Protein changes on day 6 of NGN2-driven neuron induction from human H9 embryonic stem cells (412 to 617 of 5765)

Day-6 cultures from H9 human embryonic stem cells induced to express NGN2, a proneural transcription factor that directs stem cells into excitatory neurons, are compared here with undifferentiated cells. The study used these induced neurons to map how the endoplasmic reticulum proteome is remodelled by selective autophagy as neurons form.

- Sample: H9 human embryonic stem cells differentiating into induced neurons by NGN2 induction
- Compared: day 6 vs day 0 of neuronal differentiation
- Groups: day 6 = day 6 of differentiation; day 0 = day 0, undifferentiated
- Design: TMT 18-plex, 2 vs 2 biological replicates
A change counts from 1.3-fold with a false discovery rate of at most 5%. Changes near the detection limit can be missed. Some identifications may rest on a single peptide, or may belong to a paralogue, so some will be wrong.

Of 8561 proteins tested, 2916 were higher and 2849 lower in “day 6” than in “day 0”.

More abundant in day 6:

| Symbol | Accession | Factor | Replicates agreeing |
| --- | --- | --- | --- |
| NECAB2 | Q7Z6G3 | 7.1-fold | 2/2 |
| CCDC88B | A6NC98 | 7.1-fold | 2/2 |
| SETD7 | Q8WTS6 | 7.1-fold | 2/2 |
| GRIA2 | P42262 | 7.1-fold | 2/2 |
| EPM2AIP1 | Q7L775 | 7.1-fold | 2/2 |
| DET1 | Q7L5Y6 | 7.1-fold | 2/2 |
| TMEM184C | Q9NVA4 | 7.1-fold | 2/2 |
| DCC | P43146 | 7.1-fold | 2/2 |
| ADGRG1 | Q9Y653 | 7.1-fold | 2/2 |
| ACSF2 | Q96CM8 | 7-fold | 2/2 |
| TRIM9 | Q9C026 | 7-fold | 2/2 |
| ZBTB41 | Q5SVQ8 | 7-fold | 2/2 |
| SIPA1L2 | Q9P2F8 | 7-fold | 2/2 |
| PRKG1 | Q13976 | 6.9-fold | 2/2 |
| GRM4 | Q14833 | 6.9-fold | 2/2 |
| PABPC5 | Q96DU9 | 6.9-fold | 2/2 |
| ATP9A | O75110 | 6.9-fold | 2/2 |
| MYCBP | Q99417 | 6.8-fold | 2/2 |
| DENND2B | P78524 | 6.8-fold | 2/2 |
| MAP1A | P78559 | 6.8-fold | 2/2 |
| MECOM | Q03112 | 6.8-fold | 2/2 |
| HGSNAT | Q68CP4 | 6.8-fold | 2/2 |
| INPP1 | P49441 | 6.7-fold | 2/2 |
| SLC25A20 | O43772 | 6.7-fold | 2/2 |
| BCL2 | P10415 | 6.7-fold | 2/2 |
| GSTM3 | P21266 | 6.7-fold | 2/2 |
| EBF2 | Q9HAK2 | 6.7-fold | 2/2 |
| AFAP1 | Q8N556 | 6.5-fold | 2/2 |
| FAM200B | P0CF97 | 6.5-fold | 2/2 |
| GAA | P10253 | 6.5-fold | 2/2 |
| PRAF2 | O60831 | 6.5-fold | 2/2 |
| ST3GAL3 | Q11203 | 6.5-fold | 2/2 |
| GXYLT2 | A0PJZ3 | 6.5-fold | 2/2 |
| CDH11 | P55287 | 6.5-fold | 2/2 |
| RAI1 | Q7Z5J4 | 6.5-fold | 2/2 |
| TMEM169 | Q96HH4 | 6.4-fold | 2/2 |
| FZD1 | Q9UP38 | 6.4-fold | 2/2 |
| PLXNA3 | P51805 | 6.4-fold | 2/2 |
| GRIA3 | P42263 | 6.3-fold | 2/2 |
| COX6A1 | P12074 | 6.3-fold | 2/2 |
| ATP1A3 | P13637 | 6.3-fold | 2/2 |
| BTBD17 | A6NE02 | 6.3-fold | 2/2 |
| CFL2 | Q9Y281 | 6.3-fold | 2/2 |
| COMMD3 | Q9UBI1 | 6.2-fold | 2/2 |
| FBXL17 | Q9UF56 | 6.2-fold | 2/2 |
| ZNF800 | Q2TB10 | 6.2-fold | 2/2 |
| TMEM120B | A0PK00 | 6.2-fold | 2/2 |
| SLC66A2 | Q8N2U9 | 6.2-fold | 2/2 |
| AKT3 | Q9Y243 | 6.2-fold | 2/2 |
| ULBP3 | Q9BZM4 | 6.1-fold | 2/2 |
| PARP6 | Q2NL67 | 6.1-fold | 2/2 |
| AMOT | Q4VCS5 | 6.1-fold | 2/2 |
| EPB41L3 | Q9Y2J2 | 6.1-fold | 2/2 |
| NAP1L5 | Q96NT1 | 6.1-fold | 2/2 |
| DNM3 | Q9UQ16 | 6.1-fold | 2/2 |
| SRGAP3 | O43295 | 6.1-fold | 2/2 |
| FKBP9 | O95302 | 6.1-fold | 2/2 |
| COL1A1 | P02452 | 6.1-fold | 2/2 |
| FBXL16 | Q8N461 | 6.1-fold | 2/2 |
| SYNE1 | Q8NF91 | 6.1-fold | 2/2 |
| KCNH7 | Q9NS40 | 6-fold | 2/2 |
| PDLIM4 | P50479 | 6-fold | 2/2 |
| DOCK6 | Q96HP0 | 6-fold | 2/2 |
| ATP8A1 | Q9Y2Q0 | 6-fold | 2/2 |
| PPP1R1A | Q13522 | 5.9-fold | 2/2 |
| PCDHGB6 | Q9Y5F9 | 5.9-fold | 2/2 |
| HSD17B8 | Q92506 | 5.9-fold | 2/2 |
| CBFA2T2 | O43439 | 5.9-fold | 2/2 |
| ARSB | P15848 | 5.9-fold | 2/2 |
| NCAM2 | O15394 | 5.9-fold | 2/2 |
| NCAM1 | P13591 | 5.9-fold | 2/2 |
| DISP2 | A7MBM2 | 5.9-fold | 2/2 |
| FUCA1 | P04066 | 5.9-fold | 2/2 |
| FAM171A1 | Q5VUB5 | 5.8-fold | 2/2 |
| FAM89A | Q96GI7 | 5.8-fold | 2/2 |
| RTN4RL1 | Q86UN2 | 5.8-fold | 2/2 |
| THSD7A | Q9UPZ6 | 5.8-fold | 2/2 |
| ACTN4 | O43707 | 5.8-fold | 2/2 |
| COL1A2 | P08123 | 5.8-fold | 2/2 |
| CDH13 | P55290 | 5.8-fold | 2/2 |
| COL5A3 | P25940 | 5.8-fold | 2/2 |
| PABIR2 | Q7Z309 | 5.7-fold | 2/2 |
| LRCH2 | Q5VUJ6 | 5.7-fold | 2/2 |
| CHCHD6 | Q9BRQ6 | 5.7-fold | 2/2 |
| RUFY3 | Q7L099 | 5.7-fold | 2/2 |
| TGFB1 | P01137 | 5.7-fold | 2/2 |
| CRAT | P43155 | 5.7-fold | 2/2 |
| H6PD | O95479 | 5.7-fold | 2/2 |
| CASZ1 | Q86V15 | 5.7-fold | 2/2 |
| CRPPA | A4D126 | 5.6-fold | 2/2 |
| TOM1L2 | Q6ZVM7 | 5.6-fold | 2/2 |
| DLL1 | O00548 | 5.6-fold | 2/2 |
| INPP4B | O15327 | 5.6-fold | 2/2 |
| SOX6 | P35712 | 5.6-fold | 2/2 |
| ABCA3 | Q99758 | 5.6-fold | 2/2 |
| PTGR3 | Q8N4Q0 | 5.6-fold | 2/2 |
| SESN3 | P58005 | 5.6-fold | 2/2 |
| RAB8B | Q92930 | 5.6-fold | 2/2 |
| STBD1 | O95210 | 5.6-fold | 2/2 |
| PPP1R3E | Q9H7J1 | 5.6-fold | 2/2 |
| DLL3 | Q9NYJ7 | 5.6-fold | 2/2 |
| GKAP1 | Q5VSY0 | 5.5-fold | 2/2 |
| LIMCH1 | Q9UPQ0 | 5.5-fold | 2/2 |

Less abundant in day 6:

| Gene | Accession | Factor | Replicates agreeing |
| --- | --- | --- | --- |
| CARMIL2 | Q6F5E8 | 6.3-fold | 2/2 |
| PACSIN1 | Q9BY11 | 6.3-fold | 2/2 |
| SLC27A2 | O14975 | 6.3-fold | 2/2 |
| KIF20B | Q96Q89 | 6.3-fold | 2/2 |
| FOXA3 | P55318 | 6.2-fold | 2/2 |
| FAR1 | Q8WVX9 | 6.2-fold | 2/2 |
| TK1 | P04183 | 6.2-fold | 2/2 |
| MAP3K6 | O95382 | 6.2-fold | 2/2 |
| LLGL2 | Q6P1M3 | 6.2-fold | 2/2 |
| CKS1B | P61024 | 6.1-fold | 2/2 |
| AURKA | O14965 | 6.1-fold | 2/2 |
| RPL32 | P62910 | 6-fold | 2/2 |
| RNF138 | Q8WVD3 | 6-fold | 2/2 |
| PRUNE2 | Q8WUY3 | 6-fold | 2/2 |
| RPL22L1 | Q6P5R6 | 6-fold | 2/2 |
| HSD11B2 | P80365 | 6-fold | 2/2 |
| IMPA2 | O14732 | 6-fold | 2/2 |
| ARAP1 | Q96P48 | 5.9-fold | 2/2 |
| ITM2C | Q9NQX7 | 5.9-fold | 2/2 |
| MIS18BP1 | Q6P0N0 | 5.9-fold | 2/2 |
| SEMA6A | Q9H2E6 | 5.9-fold | 2/2 |
| SLC38A4 | Q969I6 | 5.8-fold | 2/2 |
| ZNF836 | Q6ZNA1 | 5.8-fold | 2/2 |
| NAGS | Q8N159 | 5.8-fold | 2/2 |
| PARVB | Q9HBI1 | 5.8-fold | 2/2 |
| COL14A1 | Q05707 | 5.7-fold | 2/2 |
| FBL | P22087 | 5.7-fold | 2/2 |
| PPM1H | Q9ULR3 | 5.7-fold | 2/2 |
| HMMR | O75330 | 5.7-fold | 2/2 |
| PHC1 | P78364 | 5.7-fold | 2/2 |
| ERBB2 | P04626 | 5.7-fold | 2/2 |
| ZBTB3 | Q9H5J0 | 5.6-fold | 2/2 |
| ESPL1 | Q14674 | 5.6-fold | 2/2 |
| TMT1A | Q9H8H3 | 5.6-fold | 2/2 |
| ST6GAL1 | P15907 | 5.5-fold | 2/2 |
| ARHGAP4 | P98171 | 5.5-fold | 2/2 |
| NBEAL2 | Q6ZNJ1 | 5.5-fold | 2/2 |
| EHD4 | Q9H223 | 5.5-fold | 2/2 |
| ESPN | B1AK53 | 5.5-fold | 2/2 |
| PMEL | P40967 | 5.5-fold | 2/2 |
| CDC42EP3 | Q9UKI2 | 5.5-fold | 2/2 |
| HEATR1 | Q9H583 | 5.5-fold | 2/2 |
| ZIC2 | O95409 | 5.5-fold | 2/2 |
| LPL | P06858 | 5.4-fold | 2/2 |
| CEP170B | Q9Y4F5 | 5.4-fold | 2/2 |
| MYORG | Q6NSJ0 | 5.4-fold | 2/2 |
| PROM1 | O43490 | 5.4-fold | 2/2 |
| VAT1L | Q9HCJ6 | 5.4-fold | 2/2 |
| AP1G2 | O75843 | 5.3-fold | 2/2 |
| TTLL4 | Q14679 | 5.3-fold | 2/2 |
| GULP1 | Q9UBP9 | 5.3-fold | 2/2 |
| FLT1 | P17948 | 5.3-fold | 2/2 |
| COMT | P21964 | 5.3-fold | 2/2 |
| ARMCX2 | Q7L311 | 5.3-fold | 2/2 |
| B4GALT5 | O43286 | 5.3-fold | 2/2 |
| MDN1 | Q9NU22 | 5.3-fold | 2/2 |
| PRKCZ | Q05513 | 5.3-fold | 2/2 |
| RPS19BP1 | Q86WX3 | 5.3-fold | 2/2 |
| LYRM7 | Q5U5X0 | 5.3-fold | 2/2 |
| AEBP1 | Q8IUX7 | 5.3-fold | 2/2 |
| HDAC7 | Q8WUI4 | 5.3-fold | 2/2 |
| AKNA | Q7Z591 | 5.2-fold | 2/2 |
| SLC1A5 | Q15758 | 5.2-fold | 2/2 |
| CDCP1 | Q9H5V8 | 5.2-fold | 2/2 |
| PACSIN3 | Q9UKS6 | 5.2-fold | 2/2 |
| APOL2 | Q9BQE5 | 5.2-fold | 2/2 |
| HOOK1 | Q9UJC3 | 5.2-fold | 2/2 |
| PLK1 | P53350 | 5.2-fold | 2/2 |
| ZNRD2 | O60232 | 5.2-fold | 2/2 |
| SLFN13 | Q68D06 | 5.2-fold | 2/2 |
| NLN | Q9BYT8 | 5.2-fold | 2/2 |
| CDCA5 | Q96FF9 | 5.1-fold | 2/2 |
| IGSF21 | Q96ID5 | 5.1-fold | 2/2 |
| SLC19A1 | P41440 | 5.1-fold | 2/2 |
| SLC5A3 | P53794 | 5-fold | 2/2 |
| DDX21 | Q9NR30 | 5-fold | 2/2 |
| STK26 | Q9P289 | 5-fold | 2/2 |
| PLEKHH1 | Q9ULM0 | 5-fold | 2/2 |
| SLC38A5 | Q8WUX1 | 5-fold | 2/2 |
| WDR62 | O43379 | 5-fold | 2/2 |
| RBM19 | Q9Y4C8 | 5-fold | 2/2 |
| FHOD1 | Q9Y613 | 5-fold | 2/2 |
| PLCB3 | Q01970 | 5-fold | 2/2 |
| LDLR | P01130 | 5-fold | 2/2 |
| KIF2C | Q99661 | 4.9-fold | 2/2 |
| UCHL1 | P09936 | 4.9-fold | 2/2 |
| ARHGEF39 | Q8N4T4 | 4.9-fold | 2/2 |
| UGT3A2 | Q3SY77 | 4.9-fold | 2/2 |
| HPDL | Q96IR7 | 4.9-fold | 2/2 |
| SPRY4 | Q9C004 | 4.9-fold | 2/2 |
| TACC3 | Q9Y6A5 | 4.9-fold | 2/2 |
| HELLS | Q9NRZ9 | 4.9-fold | 2/2 |
| FOXO1 | Q12778 | 4.8-fold | 2/2 |
| SALL4 | Q9UJQ4 | 4.8-fold | 2/2 |
| APOBEC3C | Q9NRW3 | 4.8-fold | 2/2 |
| CDC123 | O75794 | 4.8-fold | 2/2 |
| KPNA2 | P52292 | 4.8-fold | 2/2 |
| CRYBG1 | Q9Y4K1 | 4.8-fold | 2/2 |
| WWTR1 | Q9GZV5 | 4.8-fold | 2/2 |
| ZNF93 | P35789 | 4.8-fold | 2/2 |
| GPC3 | P51654 | 4.8-fold | 2/2 |
| ANKRD10 | Q9NXR5 | 4.7-fold | 2/2 |
| WWC2 | Q6AWC2 | 4.7-fold | 2/2 |